## Homo sapiens CT45A6 Cancer/testis antigen family 45 member A6 [P0DMU7]

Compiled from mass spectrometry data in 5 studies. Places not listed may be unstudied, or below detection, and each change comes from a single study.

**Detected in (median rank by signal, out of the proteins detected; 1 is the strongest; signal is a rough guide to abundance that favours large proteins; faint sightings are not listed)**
- OCI-AML2 cells  no. 1800 of 2700 (1 study)
- giant cell tumor of bone cells  no. 3800 of 7000 (1 study)
- HT-1080 cells  no. 4200 of 8200 (1 study)
- MCF7 and T47D cells  no. 5100 of 7400 (1 study)

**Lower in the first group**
- re-adherent cells vs spheroids [human epithelial ovarian cancer cells]: 1.4x (n=3)